## Arabidopsis thaliana COX5B-1 (Cytochrome c oxidase subunit 5b-1, mitochondrial)

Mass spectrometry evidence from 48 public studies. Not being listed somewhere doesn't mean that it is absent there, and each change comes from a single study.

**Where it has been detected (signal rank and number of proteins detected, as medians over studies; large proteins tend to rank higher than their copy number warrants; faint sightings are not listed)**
- mature pollen; no. 380 of 3700 (1 study)
- whole plant; no. 1100 of 4900 (3 studies, 980 to 1900)
- cultured cells; no. 960 of 3500 (3 studies, 820 to 1200)
- embryo; no. 800 of 1900 (1 study)
- leaf epidermis (Arabidopsis thaliana with Fusarium graminearum); no. 1200 of 3600 (1 study)
- seedling; no. 1400 of 4600 (13 studies, middle half 960 to 2200)
- cell suspension culture; no. 1500 of 4800 (1 study)
- root; no. 1800 of 6600 (5 studies, 1100 to 4500)
- leaf; no. 1300 of 2900 (8 studies, middle half 1100 to 1700)
- seed; no. 2300 of 7800 (1 study)
- leaf epidermis; no. 1600 of 3700 (1 study)
- shoot; no. 2300 of 5200 (4 studies, 1200 to 3800)

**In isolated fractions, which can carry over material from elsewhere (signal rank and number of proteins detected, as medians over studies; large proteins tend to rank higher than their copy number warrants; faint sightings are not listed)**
- hypocotyl, membranes; no. 53 of 910 (1 study)
- root, plasma membrane; no. 340 of 4800 (1 study)
- pollen, mitochondria; no. 170 of 880 (1 study)
- chloroplasts; no. 480 of 3700 (1 study)
- leaf, membranes; no. 460 of 2600 (1 study)
- shoot, thylakoids; no. 530 of 2600 (1 study)
- hypocotyl, cytosol; no. 630 of 2900 (1 study)
- cell suspension culture, soluble fraction; no. 960 of 6000 (1 study)
- seed, polysomes; no. 1400 of 6400 (1 study)
- seed, monosomes; no. 1400 of 6300 (1 study)

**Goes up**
- pNHP1 line vs wild type, in leaves of 28-day-old Arabidopsis thaliana plants: 3.9× (n=3)
- pNHP2 line vs wild type, in leaves of 28-day-old Arabidopsis thaliana plants: 3.4× (n=3)
- imbibed (48 h) vs freshly harvested seeds, polysomal fraction, in seeds of Arabidopsis thaliana accession Col-0: 7.5× (n=3)
- imbibed (48 h) vs after-ripened seeds, monosomal fraction, in seeds of Arabidopsis thaliana accession Cvi-0: 2.4× (n=3)
- Cvi-0 vs Col-0, imbibed seeds, monosomal fraction, in seeds of Arabidopsis thaliana accession Cvi-0 vs seeds of Arabidopsis thaliana accession Col-0: 2.6× (n=3)
- 150 mM NaCl for 2 days vs untreated, in Col-0, in seedlings of Arabidopsis thaliana Col-0: 3.5× (n=3)

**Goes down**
- 96 h white light vs 0 h (etiolated), in whole seedlings of Arabidopsis thaliana Col-0 grown 3 days in the dark: 1.5× (n=3)

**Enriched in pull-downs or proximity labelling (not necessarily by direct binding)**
- IMTACT affinity-purified vs crude mitochondrial fraction, flower buds, in mitochondria from flower buds of Arabidopsis thaliana expressing the IMTACT construct: 2.1× (n=4)
- MTF BirA mitochondrial pull-down vs wild-type control pull-down, in streptavidin pull-downs of mitochondria from Arabidopsis thaliana root cell cultures: 2.9× (n=3)
- mRACE pull-down of MTF-labelled mitochondria vs wild-type negative control, root cultures, in mRACE affinity purifications from Arabidopsis thaliana root cultures: 2.7× (n=3)
- mRACE pull-down of MTF-labelled mitochondria vs wild-type negative control, seedlings, in mRACE affinity purifications from seedlings of Arabidopsis thaliana: 2.1× (n=4)
- Turbo-FMT pull-down vs Turbo-YFP pull-down, in streptavidin pull-downs of biotinylated proteins from Arabidopsis thaliana seedlings: quantified only in Turbo-FMT (n=3)